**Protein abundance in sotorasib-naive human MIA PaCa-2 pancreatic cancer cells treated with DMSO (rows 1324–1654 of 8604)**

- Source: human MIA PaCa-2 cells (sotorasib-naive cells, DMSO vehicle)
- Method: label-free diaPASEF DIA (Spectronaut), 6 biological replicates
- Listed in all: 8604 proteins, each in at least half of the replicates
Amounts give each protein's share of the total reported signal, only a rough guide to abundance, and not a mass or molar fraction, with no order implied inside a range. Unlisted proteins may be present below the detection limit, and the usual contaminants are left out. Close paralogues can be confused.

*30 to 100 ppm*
- Protein AATF (AATF)
- ATP-binding cassette sub-family B member 10, mitochondrial (ABCB10)
- ATP-binding cassette sub-family D member 3 (ABCD3)
- Putative protein-lysine deacylase ABHD14B (ABHD14B)
- Short/branched chain specific acyl-CoA dehydrogenase, mitochondrial (ACADSB)
- Acyl-coenzyme A thioesterase 13 (ACOT13)
- Long-chain-fatty-acid--CoA ligase 1 (ACSL1)
- Long-chain-fatty-acid--CoA ligase 4 (ACSL4)
- Alkyldihydroxyacetonephosphate synthase, peroxisomal (AGPS)
- Type-1 angiotensin II receptor-associated protein (AGTRAP)
- Protein ELYS (AHCTF1)
- Adenosylhomocysteinase 3 (AHCYL2)
- Adenylate kinase isoenzyme 1 (AK1)
- Aldehyde dehydrogenase family 16 member A1 (ALDH16A1)
- Aldehyde dehydrogenase X, mitochondrial (ALDH1B1)
- Anillin (ANLN)
- Annexin A11 (ANXA11)
- AP-1 complex subunit beta-1 (AP1B1)
- DNA dC->dU-editing enzyme APOBEC-3B (APOBEC3B)
- Arginine and glutamate-rich protein 1 (ARGLU1)
- ADP-ribosylation factor-like protein 1 (ARL1)
- ADP-ribosylation factor-like protein 2 (ARL2)
- ADP-ribosylation factor-like protein 6-interacting protein 1 (ARL6IP1)
- PRA1 family protein 3 (ARL6IP5)
- Actin-related protein 2/3 complex subunit 2 (ARPC2)
- V-type proton ATPase subunit S1 (ATP6AP1)
- Tyrosine-protein kinase BAZ1B (BAZ1B)
- Branched-chain-amino-acid aminotransferase, mitochondrial (BCAT2)
- Mitochondrial chaperone BCS1 (BCS1L)
- Biliverdin reductase A (BLVRA)
- Flavin reductase (NADPH) (BLVRB)
- 18S rRNA (guanine-N(7))-methyltransferase (BUD23)
- eIF5-mimic protein 2 (BZW1)
- Cysteine--tRNA ligase, cytoplasmic (CARS1)
- Coiled-coil domain-containing protein 12 (CCDC12)
- CD2 antigen cytoplasmic tail-binding protein 2 (CD2BP2)
- Cell division cycle protein 20 homolog (CDC20)
- Serine/threonine-protein kinase MRCK alpha (CDC42BPA)
- Protein CDV3 homolog (CDV3)
- Chromatin accessibility complex protein 1 (CHRAC1)
- Creatine kinase U-type, mitochondrial (CKMT1A)
- Chloride intracellular channel protein 4 (CLIC4)
- Protein CMSS1 (CMSS1)
- Cytochrome c oxidase assembly factor 4 homolog, mitochondrial (COA4)
- Catechol O-methyltransferase (COMT)
- Coatomer subunit epsilon (COPE)
- COP9 signalosome complex subunit 4 (COPS4)
- Coronin-1B (CORO1B)
- Cytochrome c oxidase assembly protein COX20, mitochondrial (COX20)
- Cleavage and polyadenylation specificity factor subunit 2 (CPSF2)
- Crooked neck-like protein 1 (CRNKL1)
- Quinone oxidoreductase (CRYZ)
- Casein kinase II subunit beta (CSNK2B)
- Cleavage stimulation factor subunit 2 (CSTF2)
- Cleavage stimulation factor subunit 3 (CSTF3)
- Lysosomal protective protein (CTSA)
- Cathepsin Z (CTSZ)
- Cysteine-rich and transmembrane domain-containing protein 1 (CYSTM1)
- Drebrin-like protein (DBNL)
- Dynactin subunit 2 (DCTN2)
- dCTP pyrophosphatase 1 (DCTPP1)
- Probable ATP-dependent RNA helicase DDX41 (DDX41)
- Probable ATP-dependent RNA helicase DDX52 (DDX52)
- Differentially expressed in FDCP 6 homolog (DEF6)
- Density-regulated protein (DENR)
- DNA fragmentation factor subunit alpha (DFFA)
- Dihydrofolate reductase (DHFR)
- Endoribonuclease Dicer (DICER1)
- Dimethyladenosine transferase (DIMT1)
- Disks large homolog 1 (DLG1)
- DnaJ homolog subfamily C member 2 (DNAJC2)
- DnaJ homolog subfamily C member 30, mitochondrial (DNAJC30)
- DnaJ homolog subfamily C member 7 (DNAJC7)
- DnaJ homolog subfamily C member 8 (DNAJC8)
- DnaJ homolog subfamily C member 9 (DNAJC9)
- Dolichol-phosphate mannosyltransferase subunit 1 (DPM1)
- Dolichol-phosphate mannosyltransferase subunit 3 (DPM3)
- Dipeptidyl peptidase 9 (DPP9)
- Destrin (DSTN)
- Thymidylate kinase (DTYMK)
- Deoxyuridine 5'-triphosphate nucleotidohydrolase, mitochondrial (DUT)
- Cytoplasmic dynein 1 light intermediate chain 2 (DYNC1LI2)
- S-phase kinase-associated protein 1 (E5RI56)
- Endothelial differentiation-related factor 1 (EDF1)
- EH domain-containing protein 1 (EHD1)
- Probable RNA-binding protein EIF1AD (EIF1AD)
- Eukaryotic translation initiation factor 2A (EIF2A)
- Translation initiation factor eIF2B subunit delta (EIF2B4)
- Eukaryotic translation initiation factor 3 subunit J (EIF3J)
- ER membrane protein complex subunit 6 (EMC6)
- Endonuclease G, mitochondrial (ENDOG)
- Exosome complex component RRP40 (EXOSC3)
- Exosome complex component RRP41 (EXOSC4)
- Fatty acid-binding protein, liver (FABP1)
- Fatty acyl-CoA reductase 1 (FAR1)
- FAST kinase domain-containing protein 2, mitochondrial (FASTKD2)
- Ferrochelatase, mitochondrial (FECH)
- Fermitin family homolog 2 (FERMT2)
- Peptidyl-prolyl cis-trans isomerase FKBP3 (FKBP3)
- Peptidyl-prolyl cis-trans isomerase FKBP9 (FKBP9)
- Flotillin-1 (FLOT1)
- Flotillin-2 (FLOT2)
- Forkhead box protein K1 (FOXK1)
- Follicle-stimulating hormone receptor (FSHR)
- Lysosomal alpha-glucosidase (GAA)
- Gamma-aminobutyric acid receptor-associated protein-like 2 (GABARAPL2)
- Galactokinase (GALK1)
- Lysosomal acid glucosylceramidase (GBA1)
- Guanine nucleotide-binding protein G(i) subunit alpha-2 (GNAI2)
- Guanine nucleotide-binding protein G(I)/G(S)/G(O) subunit gamma-5 (GNG5)
- Glucosamine 6-phosphate N-acetyltransferase (GNPNAT1)
- Golgin subfamily A member 7 (GOLGA7)
- G-patch domain and KOW motifs-containing protein (GPKOW)
- Growth factor receptor-bound protein 2 (GRB2)
- Glutathione S-transferase kappa 1 (GSTK1)
- General transcription factor 3C polypeptide 5 (GTF3C5)
- Hepatoma-derived growth factor-related protein 2 (HDGFL2)
- 3-hydroxyisobutyrate dehydrogenase, mitochondrial (HIBADH)
- 3-hydroxyisobutyryl-CoA hydrolase, mitochondrial (HIBCH)
- Hexokinase-2 (HK2)
- Heterogeneous nuclear ribonucleoprotein A1-like 2 (HNRNPA1L2)
- 4-hydroxyphenylpyruvate dioxygenase-like protein (HPDL)
- Estradiol 17-beta-dehydrogenase 11 (HSD17B11)
- Putative heat shock protein HSP 90-beta-3 (HSP90AB3P)
- Isocitrate dehydrogenase [NAD] subunit beta, mitochondrial (IDH3B)
- U3 small nucleolar ribonucleoprotein protein IMP3 (IMP3)
- IQ domain-containing protein M (IQCM)
- Kinesin-like protein KIF2C (KIF2C)
- Importin subunit alpha-5 (KPNA1)
- Importin subunit alpha-7 (KPNA6)
- L-2-hydroxyglutarate dehydrogenase, mitochondrial (L2HGDH)
- Ragulator complex protein LAMTOR1 (LAMTOR1)
- La-related protein 7 (LARP7)
- Mitochondrial proton/calcium exchanger protein (LETM1)
- DNA ligase 3 (LIG3)
- Leucine-rich repeat-containing protein 40 (LRRC40)
- Large subunit GTPase 1 homolog (LSG1)
- U6 snRNA-associated Sm-like protein LSm6 (LSM6)
- Putative RNA-binding protein Luc7-like 1 (LUC7L)
- Cell growth-regulating nucleolar protein (LYAR)
- Acyl-protein thioesterase 1 (LYPLA1)
- LysM and putative peptidoglycan-binding domain-containing protein 3 (LYSMD3)
- Mitotic spindle assembly checkpoint protein MAD2A (MAD2L1)
- Dual specificity mitogen-activated protein kinase kinase 1 (MAP2K1)
- Methylcrotonoyl-CoA carboxylase subunit alpha, mitochondrial (MCCC1)
- Mini-chromosome maintenance complex-binding protein (MCMBP)
- Microsomal glutathione S-transferase 1 (MGST1)
- Myeloid leukemia factor 2 (MLF2)
- MOB kinase activator 1B (MOB1B)
- Mannose-P-dolichol utilization defect 1 protein (MPDU1)
- U3 small nucleolar ribonucleoprotein protein MPP10 (MPHOSPH10)
- 3-mercaptopyruvate sulfurtransferase (MPST)
- Large ribosomal subunit protein bL12m (MRPL12)
- Large ribosomal subunit protein uL13m (MRPL13)
- Large ribosomal subunit protein uL18m (MRPL18)
- Large ribosomal subunit protein bL21m (MRPL21)
- Large ribosomal subunit protein uL22m (MRPL22)
- Large ribosomal subunit protein mL62 (MRPL58)
- Large ribosomal subunit protein bL9m (MRPL9)
- Small ribosomal subunit protein uS2m (MRPS2)
- Small ribosomal subunit protein mS22 (MRPS22)
- Small ribosomal subunit protein bS1m (MRPS28)
- Ribosome-recycling factor, mitochondrial (MRRF)
- Magnesium transporter MRS2 homolog, mitochondrial (MRS2)
- Protein LYRIC (MTDH)
- NADH dehydrogenase [ubiquinone] 1 alpha subcomplex subunit 10, mitochondrial (NDUFA10)
- NADH dehydrogenase [ubiquinone] 1 alpha subcomplex assembly factor 4 (NDUFAF4)
- NADH dehydrogenase [ubiquinone] 1 beta subcomplex subunit 3 (NDUFB3)
- NADH dehydrogenase [ubiquinone] flavoprotein 1, mitochondrial (NDUFV1)
- Ubiquitin-like protein NEDD8 (NEDD8)
- H/ACA ribonucleoprotein complex subunit 2 (NHP2)
- MKI67 FHA domain-interacting nucleolar phosphoprotein (NIFK)
- Omega-amidase NIT2 (NIT2)
- NFKB repressing factor (NKRF)
- Neurolysin, mitochondrial (NLN)
- Nucleolar complex protein 3 homolog (NOC3L)
- Nucleolar protein 10 (NOL10)
- U3 small nucleolar RNA-associated protein NOL7 (NOL7)
- H/ACA ribonucleoprotein complex subunit 3 (NOP10)
- Nucleolar protein 14 (NOP14)
- Ribosome biogenesis protein NOP53 (NOP53)
- Vesicle-fusing ATPase (NSF)
- N-terminal Xaa-Pro-Lys N-methyltransferase 1 (NTMT1)
- NudC domain-containing protein 2 (NUDCD2)
- NudC domain-containing protein 3 (NUDCD3)
- ADP-sugar pyrophosphatase (NUDT5)
- Nuclear mitotic apparatus protein 1 (NUMA1)
- Nuclear pore complex protein Nup153 (NUP153)
- Nucleoporin NUP188 (NUP188)
- Nuclear pore complex protein Nup214 (NUP214)
- Nuclear pore complex protein Nup85 (NUP85)
- Protein O-GlcNAcase (OGA)
- Dynamin-like GTPase OPA1, mitochondrial (OPA1)
- Platelet-activating factor acetylhydrolase IB subunit beta (PAFAH1B1)
- Platelet-activating factor acetylhydrolase IB subunit alpha2 (PAFAH1B2)
- Polyadenylate-binding protein-interacting protein 2 (PAIP2)
- p21-activated protein kinase-interacting protein 1 (PAK1IP1)
- Protein PALS2 (PALS2)
- Lymphokine-activated killer T-cell-originated protein kinase (PBK)
- Protein-L-isoaspartate(D-aspartate) O-methyltransferase (PCMT1)
- Pecanex-like protein 4 (PCNX4)
- Programmed cell death protein 2-like (PDCD2L)
- Programmed cell death protein 6 (PDCD6)
- Pyruvate dehydrogenase protein X component, mitochondrial (PDHX)
- Protein disulfide-isomerase A5 (PDIA5)
- Pyruvate dehydrogenase phosphatase regulatory subunit, mitochondrial (PDPR)
- ATP-dependent 6-phosphofructokinase, muscle type (PFKM)
- Phosphatidylinositol-binding clathrin assembly protein (PICALM)
- 5'-3' exonuclease PLD3 (PLD3)
- Pleckstrin homology domain-containing family A member 6 (PLEKHA6)
- Serine/threonine-protein kinase PLK1 (PLK1)
- Pyridoxal phosphate homeostasis protein (PLPBP)
- RNA-binding protein PNO1 (PNO1)
- GDP-fucose protein O-fucosyltransferase 1 (POFUT1)
- DNA polymerase epsilon subunit 3 (POLE3)
- DNA-directed RNA polymerase I subunit RPA1 (POLR1A)
- DNA-directed RNA polymerase I subunit RPA2 (POLR1B)
- DNA-directed RNA polymerase II subunit RPB1 (POLR2A)
- DNA-directed RNA polymerases I, II, and III subunit RPABC2 (POLR2F)
- DNA-directed RNA polymerases I, II, and III subunit RPABC4 (POLR2K)
- POTE ankyrin domain family member F (POTEF)
- POTE ankyrin domain family member J (POTEJ)
- HCG2039996 (PPAN-P2RY11)
- Amidophosphoribosyltransferase (PPAT)
- Peptidyl-prolyl cis-trans isomerase D (PPID)
- Peptidyl-prolyl cis-trans isomerase H (PPIH)
- Polyglutamine-binding protein 1 (PQBP1)
- cAMP-dependent protein kinase type I-alpha regulatory subunit (PRKAR1A)
- Pre-mRNA-processing factor 40 homolog A (PRPF40A)
- Protein PRRC2C (PRRC2C)
- Pleckstrin and Sec7 domain containing 3 (PSD3)
- Serine/threonine-protein phosphatase 2A activator (PTPA)
- Peptidyl-tRNA hydrolase 2, mitochondrial (PTRH2)
- Pumilio homolog 3 (PUM3)
- Pseudouridylate synthase 1 homolog (PUS1)
- Pyrroline-5-carboxylate reductase 1, mitochondrial (PYCR1)
- Glycogen phosphorylase, liver form (PYGL)
- mRNA export factor RAE1 (RAE1)
- Histone-binding protein RBBP4 (RBBP4)
- RNA-binding protein 12 (RBM12)
- RNA-binding protein 34 (RBM34)
- RNA-binding protein 8A (RBM8A)
- GTP-binding protein Rheb (RHEB)
- RNA-binding protein with serine-rich domain 1 (RNPS1)
- Regulation of nuclear pre-mRNA domain-containing protein 1B (RPRD1B)
- Ras-related protein R-Ras2 (RRAS2)
- Ribosome-binding protein 1 (RRBP1)
- Ribonucleoside-diphosphate reductase subunit M2 (RRM2)
- Ras suppressor protein 1 (RSU1)
- RNA transcription, translation and transport factor protein (RTRAF)
- Runt-related transcription factor 1 (RUNX1)
- Phosphatidylinositol-3-phosphatase SAC1 (SACM1L)
- SUMO-activating enzyme subunit 1 (SAE1)
- Scaffold attachment factor B2 (SAFB2)
- Small COPII coat GTPase SAR1A (SAR1A)
- Serine--tRNA ligase, mitochondrial (SARS2)
- Secretory carrier-associated membrane protein 3 (SCAMP3)
- Saccharopine dehydrogenase-like oxidoreductase (SCCPDH)
- Succinate dehydrogenase [ubiquinone] cytochrome b small subunit, mitochondrial (SDHD)
- SEC14-like protein 1 (SEC14L1)
- Vesicle-trafficking protein SEC22b (SEC22B)
- Protein transport protein Sec23A (SEC23A)
- Protein transport protein Sec24C (SEC24C)
- Protein transport protein Sec31A (SEC31A)
- Translocation protein SEC63 homolog (SEC63)
- Nucleoporin SEH1 (SEH1L)
- Ethanolaminephosphotransferase 1 (SELENOI)
- SH3 domain-binding glutamic acid-rich-like protein 3 (SH3BGRL3)
- Electrogenic aspartate/glutamate antiporter SLC25A12, mitochondrial (SLC25A12)
- Equilibrative nucleoside transporter 1 (SLC29A1)
- Solute carrier family 2, facilitated glucose transporter member 1 (SLC2A1)
- Adenosine 3'-phospho 5'-phosphosulfate transporter 1 (SLC35B2)
- Sodium-coupled neutral amino acid symporter 2 (SLC38A2)
- Sodium/myo-inositol cotransporter (SLC5A3)
- STE20-like serine/threonine-protein kinase (SLK)
- SAFB-like transcription modulator (SLTM)
- Sphingomyelin phosphodiesterase 4 (SMPD4)
- U2 small nuclear ribonucleoprotein B'' (SNRPB2)
- Beta-2-syntrophin (SNTB2)
- SPATS2-like protein (SPATS2L)
- Serine palmitoyltransferase 1 (SPTLC1)
- Signal recognition particle subunit SRP54 (SRP54)
- Signal recognition particle subunit SRP72 (SRP72)
- SRSF protein kinase 1 (SRPK1)
- Signal recognition particle receptor subunit alpha (SRPRA)
- Serine/arginine repetitive matrix protein 1 (SRRM1)
- Syntaxin-binding protein 4 (STXBP4)
- Succinate--CoA ligase [ADP-forming] subunit beta, mitochondrial (SUCLA2)
- Succinate--CoA ligase [GDP-forming] subunit beta, mitochondrial (SUCLG2)
- Protein SGT1 homolog (SUGT1)
- SUN domain-containing protein 1 (SUN1)
- Transcription elongation factor SPT4 (SUPT4H1)
- Symplekin (SYMPK)
- Synaptogyrin-2 (SYNGR2)
- Synaptophysin like 1 (SYPL1)
- Threonine--tRNA ligase, mitochondrial (TARS2)
- Tax1-binding protein 3 (TAX1BP3)
- Tubulin-folding cofactor B (TBCB)
- Tubulin-specific chaperone D (TBCD)
- Transcription elongation factor A protein 1 (TCEA1)
- Dimethyladenosine transferase 2, mitochondrial (TFB2M)
- Protein TFG (TFG)
- THO complex subunit 3 (THOC3)
- Transmembrane 9 superfamily member 2 (TM9SF2)
- Mitochondrial import receptor subunit TOM34 (TOMM34)
- DNA topoisomerase 2-beta (TOP2B)
- Targeting protein for Xklp2 (TPX2)
- E3 ubiquitin/ISG15 ligase TRIM25 (TRIM25)
- Translin (TSN)
- Pre-rRNA-processing protein TSR1 homolog (TSR1)
- Twinfilin-1 (TWF1)
- SUMO-activating enzyme subunit 2 (UBA2)
- SUMO-conjugating enzyme UBC9 (UBE2I)
- Ubiquitin-conjugating enzyme E2 K (UBE2K)
- E3 ubiquitin-protein ligase UBR4 (UBR4)
- Nucleolar transcription factor 1 (UBTF)
- Nucleolar pre-ribosomal-associated protein 1 (URB1)
- General vesicular transport factor p115 (USO1)
- UDP-glucuronic acid decarboxylase 1 (UXS1)
- Vang-like protein (VANGL2)
- Vacuolar ATPase assembly integral membrane protein VMA21 (VMA21)
- Vacuolar protein sorting-associated protein VTA1 homolog (VTA1)
- WD repeat-containing protein 82 (WDR82)
- Pre-mRNA-splicing factor SYF1 (XAB2)
- ATP-dependent zinc metalloprotease YME1L1 (YME1L1)
- YTH domain-containing family protein 2 (YTHDF2)
- Zinc finger CCCH domain-containing protein 15 (ZC3H15)
- Zinc finger CCCH-type containing, antiviral 1 (ZC3HAV1)
- Zinc finger RNA-binding protein (ZFR)
- Zinc finger protein 428 (ZNF428)
- Zyxin (ZYX)